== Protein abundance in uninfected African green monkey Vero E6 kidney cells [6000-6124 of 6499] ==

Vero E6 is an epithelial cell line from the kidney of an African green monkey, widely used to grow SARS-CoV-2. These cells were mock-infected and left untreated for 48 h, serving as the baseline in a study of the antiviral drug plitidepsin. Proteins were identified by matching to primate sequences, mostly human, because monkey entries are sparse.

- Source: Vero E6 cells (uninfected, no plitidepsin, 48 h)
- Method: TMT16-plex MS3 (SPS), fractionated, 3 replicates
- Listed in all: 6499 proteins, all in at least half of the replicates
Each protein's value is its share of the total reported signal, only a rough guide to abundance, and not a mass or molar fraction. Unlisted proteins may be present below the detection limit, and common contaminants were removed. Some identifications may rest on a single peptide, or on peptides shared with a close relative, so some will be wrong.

{"gene": "FAM171A1", "matched species": "Homo sapiens", "share (ppm)": 4.1}
{"gene": "CLMN", "matched species": "Homo sapiens", "share (ppm)": 4.1}
{"gene": "CAMK2G", "matched species": "Homo sapiens", "share (ppm)": 4.1}
{"gene": "SENP6", "matched species": "Homo sapiens", "share (ppm)": 4.1}
{"gene": "SUDS3", "matched species": "Homo sapiens", "share (ppm)": 4.1}
{"gene": "POLR2M", "matched species": "Homo sapiens", "share (ppm)": 4.1}
{"gene": "SNTA1", "matched species": "Homo sapiens", "share (ppm)": 4.1}
{"gene": "MBOAT2", "matched species": "Homo sapiens", "share (ppm)": 4.1}
{"gene": "ZKSCAN4", "matched species": "Homo sapiens", "share (ppm)": 4.1}
{"gene": "SOS2", "matched species": "Homo sapiens", "share (ppm)": 4.1}
{"gene": "REXO1", "matched species": "Homo sapiens", "share (ppm)": 4.1}
{"gene": "CEP72", "matched species": "Homo sapiens", "share (ppm)": 4.1}
{"gene": "CFAP410", "matched species": "Homo sapiens", "share (ppm)": 4.1}
{"gene": "SLITRK5", "matched species": "Homo sapiens", "share (ppm)": 4.1}
{"gene": "WDR20", "matched species": "Homo sapiens", "share (ppm)": 4.1}
{"gene": "CSRP2", "matched species": "Homo sapiens", "share (ppm)": 4.1}
{"gene": "COQ7", "matched species": "Homo sapiens", "share (ppm)": 4.1}
{"gene": "DNAJB5", "matched species": "Homo sapiens", "share (ppm)": 4}
{"gene": "RPAP2", "matched species": "Pongo abelii", "share (ppm)": 4}
{"gene": "FAM133B", "matched species": "Homo sapiens", "share (ppm)": 4}
{"gene": "TUBB3", "matched species": "Homo sapiens", "share (ppm)": 4}
{"gene": "SPICE1", "matched species": "Homo sapiens", "share (ppm)": 4}
{"gene": "CTPS2", "matched species": "Homo sapiens", "share (ppm)": 4}
{"gene": "CEP55", "matched species": "Homo sapiens", "share (ppm)": 4}
{"gene": "SOCS6", "matched species": "Pongo abelii", "share (ppm)": 4}
{"gene": "HBS1L", "matched species": "Pongo abelii", "share (ppm)": 4}
{"gene": "GSR", "matched species": "Callithrix jacchus", "share (ppm)": 4}
{"gene": "SLC36A4", "matched species": "Homo sapiens", "share (ppm)": 4}
{"gene": "ABCC9", "matched species": "Homo sapiens", "share (ppm)": 4}
{"gene": "FBXO30", "matched species": "Homo sapiens", "share (ppm)": 4}
{"gene": "FAM168A", "matched species": "Homo sapiens", "share (ppm)": 3.9}
{"gene": "RAB11FIP3", "matched species": "Homo sapiens", "share (ppm)": 3.9}
{"gene": "ANTXR1", "matched species": "Homo sapiens", "share (ppm)": 3.9}
{"gene": "ARL15", "matched species": "Pongo abelii", "share (ppm)": 3.9}
{"gene": "GPN3", "matched species": "Homo sapiens", "share (ppm)": 3.9}
{"gene": "GPCPD1", "matched species": "Homo sapiens", "share (ppm)": 3.9}
{"gene": "ZFP62", "matched species": "Homo sapiens", "share (ppm)": 3.9}
{"gene": "CYB561A3", "matched species": "Homo sapiens", "share (ppm)": 3.9}
{"gene": "PARP14", "matched species": "Homo sapiens", "share (ppm)": 3.9}
{"gene": "THEM4", "matched species": "Homo sapiens", "share (ppm)": 3.9}
{"gene": "KNSTRN", "matched species": "Homo sapiens", "share (ppm)": 3.9}
{"gene": "ZNF12", "matched species": "Homo sapiens", "share (ppm)": 3.9}
{"gene": "FKBP1B", "matched species": "Homo sapiens", "share (ppm)": 3.9}
{"gene": "RAB3A", "matched species": "Homo sapiens", "share (ppm)": 3.9}
{"gene": "TBC1D7", "matched species": "Homo sapiens", "share (ppm)": 3.9}
{"gene": "CEP97", "matched species": "Homo sapiens", "share (ppm)": 3.9}
{"gene": "C5orf22", "matched species": "Homo sapiens", "share (ppm)": 3.9}
{"gene": "SNRNP35", "matched species": "Homo sapiens", "share (ppm)": 3.8}
{"gene": "STX8", "matched species": "Homo sapiens", "share (ppm)": 3.8}
{"gene": "ATP6V0A2", "matched species": "Homo sapiens", "share (ppm)": 3.8}
{"gene": "TOB2", "matched species": "Homo sapiens", "share (ppm)": 3.8}
{"gene": "PLIN4", "matched species": "Homo sapiens", "share (ppm)": 3.8}
{"gene": "ZNF250", "matched species": "Homo sapiens", "share (ppm)": 3.8}
{"gene": "PBX2", "matched species": "Homo sapiens", "share (ppm)": 3.8}
{"gene": "HYCC2", "matched species": "Homo sapiens", "share (ppm)": 3.8}
{"gene": "ESPL1", "matched species": "Homo sapiens", "share (ppm)": 3.8}
{"gene": "GPATCH2", "matched species": "Homo sapiens", "share (ppm)": 3.8}
{"gene": "NTAN1", "matched species": "Homo sapiens", "share (ppm)": 3.8}
{"gene": "SIAE", "matched species": "Homo sapiens", "share (ppm)": 3.7}
{"gene": "SUCO", "matched species": "Homo sapiens", "share (ppm)": 3.7}
{"gene": "ZCCHC2", "matched species": "Homo sapiens", "share (ppm)": 3.7}
{"gene": "EPS8L1", "matched species": "Homo sapiens", "share (ppm)": 3.7}
{"gene": "EDRF1", "matched species": "Homo sapiens", "share (ppm)": 3.7}
{"gene": "VAMP2", "matched species": "Homo sapiens", "share (ppm)": 3.7}
{"gene": "CEP57", "matched species": "Homo sapiens", "share (ppm)": 3.7}
{"gene": "LAMB2", "matched species": "Homo sapiens", "share (ppm)": 3.7}
{"gene": "RAB31", "matched species": "Homo sapiens", "share (ppm)": 3.7}
{"gene": "GSS", "matched species": "Homo sapiens", "share (ppm)": 3.7}
{"gene": "IDI1", "matched species": "Macaca fascicularis", "share (ppm)": 3.7}
{"gene": "SLC2A14/SLC2A3", "matched species": "Homo sapiens", "share (ppm)": 3.7}
{"gene": "CCDC28A", "matched species": "Homo sapiens", "share (ppm)": 3.6}
{"gene": "MLF2", "matched species": "Homo sapiens", "share (ppm)": 3.6}
{"gene": "KCNMA1", "matched species": "Macaca mulatta", "share (ppm)": 3.6}
{"gene": "PCDH7", "matched species": "Homo sapiens", "share (ppm)": 3.6}
{"gene": "DNAJC30", "matched species": "Homo sapiens", "share (ppm)": 3.6}
{"gene": "GPRIN3", "matched species": "Homo sapiens", "share (ppm)": 3.6}
{"gene": "WRN", "matched species": "Homo sapiens", "share (ppm)": 3.6}
{"gene": "LDLR", "matched species": "Homo sapiens", "share (ppm)": 3.6}
{"gene": "CD70", "matched species": "Homo sapiens", "share (ppm)": 3.6}
{"gene": "ATF3", "matched species": "Homo sapiens", "share (ppm)": 3.6}
{"gene": "ANKRD44", "matched species": "Homo sapiens", "share (ppm)": 3.6}
{"gene": "ARL14EP", "matched species": "Homo sapiens", "share (ppm)": 3.6}
{"gene": "SIK3", "matched species": "Homo sapiens", "share (ppm)": 3.6}
{"gene": "PODXL", "matched species": "Homo sapiens", "share (ppm)": 3.5}
{"gene": "TCTN2", "matched species": "Homo sapiens", "share (ppm)": 3.5}
{"gene": "GANAB", "matched species": "Homo sapiens", "share (ppm)": 3.5}
{"gene": "NAF1", "matched species": "Homo sapiens", "share (ppm)": 3.5}
{"gene": "FAM234B", "matched species": "Homo sapiens", "share (ppm)": 3.5}
{"gene": "USP22", "matched species": "Homo sapiens", "share (ppm)": 3.5}
{"gene": "SAV1", "matched species": "Homo sapiens", "share (ppm)": 3.5}
{"gene": "CD44", "matched species": "Homo sapiens", "share (ppm)": 3.5}
{"gene": "PEAR1", "matched species": "Homo sapiens", "share (ppm)": 3.5}
{"gene": "ABTB3", "matched species": "Homo sapiens", "share (ppm)": 3.5}
{"gene": "FOXJ2", "matched species": "Homo sapiens", "share (ppm)": 3.5}
{"gene": "AFF1", "matched species": "Homo sapiens", "share (ppm)": 3.5}
{"gene": "PELI1", "matched species": "Homo sapiens", "share (ppm)": 3.5}
{"gene": "PEF1", "matched species": "Homo sapiens", "share (ppm)": 3.5}
{"gene": "PNKD", "matched species": "Homo sapiens", "share (ppm)": 3.5}
{"gene": "NUDT4B/NUDT4", "matched species": "Homo sapiens", "share (ppm)": 3.4}
{"gene": "NDRG3", "matched species": "Homo sapiens", "share (ppm)": 3.4}
{"gene": "CDC42EP1", "matched species": "Homo sapiens", "share (ppm)": 3.4}
{"gene": "FBXW8", "matched species": "Homo sapiens", "share (ppm)": 3.4}
{"gene": "PPP1R14B", "matched species": "Homo sapiens", "share (ppm)": 3.4}
{"gene": "MYH11", "matched species": "Homo sapiens", "share (ppm)": 3.4}
{"gene": "RNASET2", "matched species": "Homo sapiens", "share (ppm)": 3.4}
{"gene": "KIAA1549", "matched species": "Homo sapiens", "share (ppm)": 3.4}
{"gene": "RAB3B", "matched species": "Homo sapiens", "share (ppm)": 3.4}
{"gene": "AKR1C1", "matched species": "Pongo abelii", "share (ppm)": 3.4}
{"gene": "LIX1L", "matched species": "Homo sapiens", "share (ppm)": 3.4}
{"gene": "SLFN5", "matched species": "Homo sapiens", "share (ppm)": 3.4}
{"gene": "ERN1", "matched species": "Homo sapiens", "share (ppm)": 3.4}
{"gene": "MASTL", "matched species": "Homo sapiens", "share (ppm)": 3.4}
{"gene": "ENTPD6", "matched species": "Homo sapiens", "share (ppm)": 3.4}
{"gene": "DSTYK", "matched species": "Homo sapiens", "share (ppm)": 3.3}
{"gene": "EYA4", "matched species": "Homo sapiens", "share (ppm)": 3.3}
{"gene": "XRCC2", "matched species": "Homo sapiens", "share (ppm)": 3.3}
{"gene": "POLR1H", "matched species": "Homo sapiens", "share (ppm)": 3.3}
{"gene": "LARP7", "matched species": "Macaca fascicularis", "share (ppm)": 3.3}
{"gene": "TSNAX", "matched species": "Macaca fascicularis", "share (ppm)": 3.3}
{"gene": "POLR1B", "matched species": "Homo sapiens", "share (ppm)": 3.3}
{"gene": "SSX2IP", "matched species": "Homo sapiens", "share (ppm)": 3.3}
{"gene": "SCEL", "matched species": "Homo sapiens", "share (ppm)": 3.3}
{"gene": "TMEM147", "matched species": "Homo sapiens", "share (ppm)": 3.3}
{"gene": "DHX32", "matched species": "Homo sapiens", "share (ppm)": 3.3}
{"gene": "MOB3A", "matched species": "Homo sapiens", "share (ppm)": 3.3}